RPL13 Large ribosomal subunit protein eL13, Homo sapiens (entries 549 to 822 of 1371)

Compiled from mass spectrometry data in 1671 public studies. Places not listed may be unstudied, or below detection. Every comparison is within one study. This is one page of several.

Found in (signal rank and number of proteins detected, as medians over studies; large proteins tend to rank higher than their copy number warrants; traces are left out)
OV231 cells: no. 460 of 7200 (1 study)
HFFF-TERT fibroblasts: no. 460 of 6900 (2 studies, 440 to 470)
adrenal gland: no. 440 of 6300 (3 studies, 180 to 510)
HL-60 cells: no. 370 of 4600 (6 studies, 160 to 750)
NT2 cells: no. 430 of 6100 (2 studies, 100 to 760)
MOLT-4 cells: no. 410 of 5600 (2 studies, 240 to 590)
CD4+ CAR-T cells: no. 400 of 5100 (1 study)
SNU-C5 cells (Homo sapiens with Escherichia coli): no. 530 of 9100 (1 study)
intracellular in epithelial cells (Pseudomonas aeruginosa with Homo sapiens): no. 360 of 4200 (1 study)
UPMM3 cells: no. 320 of 3200 (1 study)
primary hepatocytes: no. 390 of 4900 (3 studies, 340 to 420)
low-density neutrophils: no. 320 of 3200 (1 study)
HGEK-16 gingival keratinocytes (Homo sapiens with Aggregatibacter aphrophilus): no. 320 of 3300 (1 study)
HMC3 cells: no. 510 of 8100 (2 studies, 320 to 690)
bladder cancer cell lines: no. 390 of 4900 (1 study)
memory T cells: no. 420 of 5500 (1 study)
striatum: no. 160 of 840 (1 study)
perirhinal cortex: no. 400 of 4900 (1 study)
thoracic aorta: no. 470 of 6800 (1 study)
pelvis: no. 430 of 5400 (1 study)
HGEK-16 gingival keratinocytes (Homo sapiens with Aggregatibacter actinomycetemcomitans): no. 330 of 3300 (1 study)
92-1 cells: no. 310 of 2900 (1 study)
glioblastoma stem cells: no. 310 of 2900 (2 studies, 290 to 340)
olfactory mucosa: no. 340 of 3300 (1 study)
proximal tubular epithelial cells: no. 460 of 6400 (1 study)
DKFZ-BT66 cells: no. 440 of 5700 (1 study)
placental villi: no. 330 of 3200 (1 study)
hepatocytes: no. 350 of 3500 (7 studies, 230 to 620)
MO3.13 cells: no. 250 of 1800 (4 studies, 160 to 870)
HFFF-TERT fibroblasts (Homo sapiens with Human betaherpesvirus 5): no. 490 of 7000 (2 studies, 370 to 610)
placental villi (Homo sapiens with Zika virus): no. 330 of 3200 (1 study)
SU-DIPGXIII cells: no. 300 of 2600 (1 study)
lung: no. 320 of 2900 (8 studies, middle half 140 to 470)
osteoblasts: no. 500 of 7100 (1 study)
HK-2 cells: no. 400 of 4600 (2 studies, 82 to 720)
CFPAC-1 cells: no. 280 of 2200 (2 studies, 260 to 300)
MKN cells: no. 280 of 2200 (1 study)
jejunal mucosa: no. 480 of 6400 (1 study)
iPSC-derived astrocytes (Homo sapiens with JC polyomavirus): no. 520 of 7600 (1 study)
pericytes (Homo sapiens with Human immunodeficiency virus 1 with Severe acute respiratory syndrome coronavirus 2): no. 480 of 6500 (1 study)
SNU-C5 cells: no. 540 of 8000 (1 study)
peripheral blood mononuclear cells: no. 460 of 5900 (5 studies, 180 to 1900)
chorionic villi: no. 200 of 1100 (2 studies, 160 to 250)
differentiated SH-SY5Y cells: no. 220 of 1300 (1 study)
pericytes (Homo sapiens with Severe acute respiratory syndrome coronavirus 2): no. 490 of 6500 (1 study)
tonsil: no. 370 of 3600 (2 studies, 310 to 430)
KGN cells: no. 390 of 4100 (3 studies, 230 to 400)
MDA-MB-468 cells: no. 460 of 5600 (5 studies, 200 to 690)
pancreatic stroma: no. 280 of 2000 (1 study)
451Lu cells: no. 390 of 4000 (1 study)
lung tumor: no. 420 of 4700 (5 studies, 230 to 2600)
SNU-423 cells: no. 500 of 6600 (1 study)
ovary: no. 370 of 3600 (2 studies, 340 to 410)
cortical organoids: no. 440 of 4800 (5 studies, 370 to 1300)
neural stem cell spheroids: no. 330 of 2600 (1 study)
bile duct: no. 340 of 2800 (2 studies, 200 to 470)
cortical neurons: no. 300 of 2200 (1 study)
pancreatic β-like cell spheroids: no. 310 of 2400 (1 study)
alveoli: no. 240 of 1400 (1 study)
cerebral organoids: no. 470 of 5400 (9 studies, middle half 290 to 580)
trigeminal ganglion: no. 310 of 2300 (1 study)
BT12 cells: no. 310 of 2400 (1 study)
menstrual blood-derived mesenchymal stem cells: no. 230 of 1300 (1 study)
TIG-3 cells: no. 530 of 6700 (1 study)
cancer-associated fibroblasts: no. 530 of 6700 (2 studies, 82 to 980)
AC16 cells (Homo sapiens with Severe acute respiratory syndrome coronavirus 2): no. 430 of 4400 (1 study)
HFFF2 cells (Homo sapiens with Human betaherpesvirus 5): no. 540 of 6800 (1 study)
cerebellar cortex: no. 180 of 790 (1 study)
NB4 cells: no. 460 of 4900 (2 studies, 280 to 640)
skull: no. 430 of 4200 (2 studies, 340 to 520)
NALM-6 cells: no. 600 of 8100 (1 study)
giant cell tumor of bone cells: no. 560 of 7000 (1 study)
QH cells: no. 400 of 3500 (1 study)
epidermal keratinocytes: no. 370 of 2900 (3 studies, 140 to 430)
macrophages: no. 410 of 3600 (2 studies, 120 to 700)
NB1 cells: no. 620 of 8300 (2 studies, 210 to 1000)
A549 cells (Homo sapiens with Human adenovirus C serotype 5): no. 510 of 5600 (1 study)
Hep3B2.1-7 cells: no. 560 of 6600 (1 study)
CD8+ T cell clones: no. 370 of 2800 (1 study)
prostate tumor orthograft (Homo sapiens with Mus musculus): no. 370 of 3000 (1 study)
GP2d cells: no. 540 of 6200 (1 study)
HPAC cells: no. 340 of 2400 (3 studies, 200 to 350)
endometrial organoids: no. 220 of 1100 (1 study)
neuroblastoma cells: no. 280 of 1600 (3 studies, 160 to 290)
HepaRG cells: no. 330 of 2200 (3 studies, 220 to 360)
MSTO-211H spheroids: no. 130 of 360 (1 study)
iPSC-derived retinal pigment epithelium: no. 610 of 7600 (1 study)
placenta barrier model: no. 590 of 7000 (1 study)
osteosarcoma cells: no. 590 of 7100 (1 study)
WaGa cells (Homo sapiens with Merkel cell polyomavirus): no. 450 of 4200 (1 study)
BxPC-3 cells: no. 410 of 3300 (3 studies, 300 to 420)
dental pulp stem cells: no. 470 of 4400 (1 study)
spinal cord: no. 200 of 820 (1 study)
cerebellar white matter: no. 210 of 890 (1 study)
endometrium: no. 450 of 4000 (1 study)
CA1 region of hippocampus: no. 520 of 5300 (1 study)
coronary artery smooth muscle cells: no. 430 of 3600 (2 studies)
subplate: no. 210 of 830 (1 study)
BT40 cells: no. 490 of 4600 (1 study)
KBM-7 cells: no. 630 of 7500 (1 study)
RERF-LC-KJ cells: no. 410 of 3300 (1 study)
dorsal subventricular zone: no. 200 of 770 (1 study)
iPSC-derived midbrain dopaminergic neurons: no. 600 of 6800 (2 studies, 160 to 1000)
HCC38 cells: no. 230 of 960 (1 study)
air-liquid interface bronchial epithelial cultures (Homo sapiens with Rhinovirus C): no. 320 of 1900 (1 study)
pancreatic stellate cells: no. 370 of 2600 (2 studies, 130 to 620)
colorectal tumor: no. 470 of 4000 (5 studies, 96 to 900)
bronchoalveolar lavage fluid: no. 500 of 4600 (1 study)
amnion: no. 340 of 2100 (1 study)
glioblastoma: no. 430 of 3400 (8 studies, middle half 310 to 670)
UPMM2 cells: no. 400 of 3000 (1 study)
skull bone marrow: no. 490 of 4300 (1 study)
Ewing sarcoma xenograft tumors (Homo sapiens with Mus musculus): no. 550 of 5600 (1 study)
HFFF2 cells: no. 610 of 6700 (1 study)
monocytes: no. 400 of 2900 (4 studies, 260 to 490)
T2 cells: no. 510 of 4700 (1 study)
endometrial stromal cells: no. 270 of 1300 (1 study)
1411H cells: no. 340 of 2100 (1 study)
liver spheroids: no. 460 of 3700 (2 studies, 340 to 580)
iPSC-derived skeletal muscle cells: no. 260 of 1200 (1 study)
stem cell-derived cardiomyocyte aggregates: no. 470 of 4000 (1 study)
ovarian clear cell carcinoma cells: no. 590 of 6100 (1 study)
Caco-2 cells (Homo sapiens with Severe acute respiratory syndrome coronavirus 2): no. 540 of 5100 (4 studies, 230 to 560)
3D bone model: no. 440 of 3300 (1 study)
colorectal cancer organoids: no. 600 of 6200 (3 studies, 410 to 1500)
skin mast cells: no. 410 of 2900 (1 study)
terminal ileum: no. 300 of 1500 (1 study)
myocardium: no. 410 of 2800 (1 study)
monocyte-derived macrophages: no. 480 of 3900 (10 studies, middle half 360 to 870)
A549 cells (Homo sapiens with Simian adenovirus Y25 with Severe acute respiratory syndrome coronavirus 2): no. 620 of 6400 (1 study)
C-28/I2 cells: no. 480 of 3800 (1 study)
substantia nigra: no. 540 of 4800 (3 studies, 490 to 740)
meibomian gland carcinoma cells: no. 480 of 3800 (1 study)
cartilage chondrocytes: no. 430 of 3100 (1 study)
monocytes (Homo sapiens with Zika virus): no. 420 of 2800 (1 study)
anterior lens capsule: no. 580 of 5500 (1 study)
brown adipocytes: no. 440 of 3100 (1 study)
liver: no. 550 of 4700 (21 studies, middle half 360 to 790)
endothelial cells: no. 420 of 2700 (2 studies, 33 to 800)
SiHa cells: no. 310 of 1400 (1 study)
A673 cells: no. 630 of 5900 (2 studies, 230 to 1000)
glioblastoma tumor: no. 470 of 3100 (1 study)
gingiva: no. 320 of 1400 (1 study)
2-cell embryo: no. 660 of 6100 (1 study)
NUGC cells: no. 400 of 2200 (1 study)
pluripotent stem cell-derived neurons: no. 540 of 4100 (1 study)
brain: no. 580 of 4700 (5 studies, 390 to 1800)
small intestine epithelium: no. 260 of 890 (1 study)
MDA-MB-231-LM2 cells: no. 640 of 5600 (1 study)
cortex-derived Silk-Ovarioids: no. 210 of 580 (1 study)
hepatic progenitor cells: no. 500 of 3400 (1 study)
lung microvascular endothelial cells: no. 590 of 4600 (1 study)
glomeruli: no. 300 of 1200 (4 studies, 160 to 390)
CD34+ bone marrow cells: no. 560 of 4100 (1 study)
HFF-1 cells (Homo sapiens with Monkeypox virus): no. 490 of 3000 (1 study)
subcutaneous adipose tissue: no. 560 of 3900 (3 studies, 400 to 760)
thrombus: no. 430 of 2300 (1 study)
HCCLM3 cells: no. 690 of 5800 (1 study)
hepatocyte spheroids: no. 520 of 3200 (3 studies, 510 to 620)
cancer cell lines: no. 760 of 6900 (2 studies, 300 to 1200)
brainstem: no. 580 of 4000 (1 study)
BT-474 cells: no. 700 of 5800 (4 studies, 130 to 1100)
circulating osteoprogenitor cells: no. 490 of 2900 (1 study)
jejunal enterocytes: no. 720 of 6200 (1 study)
heart: no. 480 of 2800 (5 studies, 410 to 620)
frontal lobe: no. 500 of 3000 (1 study)
skin: no. 410 of 2000 (15 studies, middle half 200 to 630)
cerebral cortex: no. 630 of 4600 (6 studies, 120 to 1300)
SGBS preadipocytes: no. 480 of 2600 (1 study)
pancreatic tumor: no. 670 of 5100 (4 studies, 270 to 1200)
iPSC-derived neural stem cells: no. 360 of 1500 (1 study)
HFE cells: no. 390 of 1700 (1 study)
MRC-5 cells (Homo sapiens with Simian adenovirus Y25 with Severe acute respiratory syndrome coronavirus 2): no. 730 of 5900 (1 study)
RC-K8 cells: no. 840 of 7800 (1 study)
olfactory bulb: no. 550 of 3300 (1 study)
tumor interstitial fluid: no. 450 of 2200 (1 study)
iPSC-derived neural cells: no. 870 of 8300 (1 study)
A549-hACE2 cells (Homo sapiens with Severe acute respiratory syndrome coronavirus 2): no. 790 of 6700 (1 study)
hCMEC/D3 cells: no. 710 of 5500 (2 studies, 120 to 1300)
sensorimotor cortex: no. 550 of 3200 (1 study)
peripheral blood leukocytes: no. 620 of 4100 (1 study)
PeTa cells: no. 590 of 3700 (1 study)
urothelial tumoroids: no. 600 of 3800 (1 study)
testis: no. 610 of 3900 (2 studies, 350 to 870)
iPSC-derived neural stem cells (Homo sapiens with Zika virus): no. 380 of 1500 (1 study)
adipose tissue mast cells: no. 540 of 3000 (1 study)
middle temporal gyrus: no. 560 of 3200 (1 study)
paraganglioma: no. 580 of 3500 (1 study)
thyroid: no. 440 of 1900 (3 studies, 180 to 500)
lymph node: no. 440 of 2000 (1 study)
pancreatic tumor stroma: no. 440 of 1900 (1 study)
A549-hACE2 cells: no. 820 of 6700 (1 study)
temporal cortex: no. 700 of 4800 (2 studies, 630 to 760)
breast: no. 480 of 2300 (6 studies, 130 to 710)
urothelial tumor cells: no. 620 of 3700 (1 study)
THP-1 macrophages (Homo sapiens with Vaccinia virus): no. 860 of 7200 (1 study)
skeletal muscle organoids: no. 310 of 920 (1 study)
pancreatic duct-like organoids: no. 740 of 5200 (2 studies, 330 to 1200)
iPSC-derived neural stem cells (Homo sapiens with Dengue virus): no. 400 of 1500 (1 study)
mesangial cells: no. 860 of 6800 (1 study)
adipocytes: no. 640 of 3700 (2 studies, 310 to 960)
trophoblast stem cells: no. 760 of 5200 (2 studies, 140 to 1400)
meningioma: no. 490 of 2100 (1 study)
nasal mucosa: no. 520 of 2400 (2 studies, 470 to 570)
sonicate fluid: no. 560 of 2700 (1 study)
prostate: no. 540 of 2500 (4 studies, 110 to 1400)
synovial membrane: no. 890 of 7000 (1 study)
medulla-derived Silk-Ovarioids: no. 260 of 580 (1 study)
skin-derived mast cells: no. 700 of 4100 (1 study)
skeletal muscle interstitial fluid: no. 220 of 380 (1 study)
GAMG cells: no. 920 of 7000 (2 studies, 200 to 1600)
NCI-H1568 cells: no. 940 of 7200 (1 study)
glomerulus: no. 480 of 1800 (4 studies, 360 to 580)
high-grade glioma: no. 670 of 3500 (2 studies, 250 to 1100)
sputum: no. 500 of 1900 (2 studies, 490 to 510)
colon mucosa: no. 700 of 3700 (4 studies, 440 to 1700)
gingival crevicular fluid (Homo sapiens with microbial community): no. 570 of 2500 (1 study)
white matter: no. 690 of 3600 (3 studies, 540 to 1600)
tubulointerstitium: no. 410 of 1300 (1 study)
right atrium: no. 840 of 5200 (2 studies, 690 to 980)
liver microtissues: no. 420 of 1300 (1 study)
ileum: no. 690 of 3500 (1 study)
muscle-tendon tissue: no. 640 of 3000 (1 study)
monocyte-derived dendritic cells: no. 540 of 2100 (1 study)
skeletal muscle myotubes: no. 690 of 3400 (2 studies, 420 to 960)
lens capsule: no. 310 of 700 (2 studies, 280 to 340)
prostate tumor xenograft: no. 460 of 1500 (1 study)
1BR3-hTERT cells: no. 1000 of 7400 (1 study)
prefrontal cortex: no. 850 of 5000 (2 studies, 790 to 910)
vestibular schwannoma: no. 280 of 530 (1 study)
ileal surface epithelium: no. 390 of 1100 (1 study)
seminal vesicle: no. 520 of 1800 (1 study)
sperm: no. 710 of 3300 (8 studies, middle half 490 to 960)
OCI-Ly1 cells: no. 1100 of 7900 (1 study)
organotypic epidermis: no. 1000 of 6700 (1 study)
carotid atherosclerotic plaque: no. 690 of 3000 (2 studies, 500 to 880)
kidney cortex: no. 700 of 3100 (3 studies, 95 to 810)
urinary bladder: no. 700 of 3100 (2 studies, 610 to 800)
interventricular septum: no. 940 of 5400 (1 study)
left atrium: no. 930 of 5300 (1 study)
lymphoblastoid cells: no. 770 of 3600 (2 studies, 660 to 870)
colon submucosa/wall: no. 700 of 3000 (1 study)
uterine fluid: no. 630 of 2400 (1 study)
retinal pigment epithelium: no. 1100 of 7100 (1 study)
blood neutrophils: no. 800 of 3800 (9 studies, middle half 690 to 1100)
3D intestinal model: no. 430 of 1100 (1 study)
tumor-associated macrophages: no. 900 of 4700 (2 studies, 780 to 1000)
TEX cells: no. 1100 of 6800 (1 study)
internal thoracic artery endothelial cells: no. 730 of 3000 (1 study)
synovial fibroblasts: no. 860 of 4100 (2 studies, 420 to 1300)
3D intestinal model (Homo sapiens with Entamoeba histolytica): no. 480 of 1200 (1 study)
meninges: no. 710 of 2800 (2 studies, 340 to 1100)
RD cells (Homo sapiens with Enterovirus A71): no. 690 of 2600 (1 study)
intestinal epithelial cell monolayers: no. 1000 of 5500 (1 study)
craniopharyngioma: no. 820 of 3600 (1 study)
myospheres: no. 680 of 2500 (1 study)
fibroblasts (Homo sapiens with Murine respirovirus): no. 1200 of 7300 (1 study)
HCA2 fibroblasts: no. 610 of 2000 (1 study)
Hs68 cells: no. 470 of 1200 (1 study)
temporal artery: no. 910 of 4200 (1 study)
hair shaft: no. 290 of 440 (2 studies, 280 to 300)
UM-UC-3 cells: no. 910 of 4100 (2 studies, 130 to 1700)
vertebra bone marrow: no. 1000 of 5400 (1 study)
visceral adipose tissue: no. 690 of 2400 (2 studies, 490 to 880)
kidney: no. 790 of 3000 (9 studies, middle half 540 to 1000)
iPS cells: no. 850 of 3400 (5 studies, 100 to 1100)
iPSC-derived neuronal cells: no. 1300 of 7600 (1 study)
K029A cells: no. 1200 of 6600 (1 study)
chronic lymphocytic leukemia cells: no. 940 of 4000 (2 studies, 380 to 1500)
mitral valve: no. 800 of 3000 (1 study)
Tig120 fibroblasts: no. 870 of 3500 (1 study)
retina: no. 960 of 4100 (2 studies, 730 to 1200)
left ventricle: no. 1100 of 5000 (5 studies, 790 to 1900)
hippocampal graft (Homo sapiens with Mus musculus): no. 1300 of 7600 (1 study)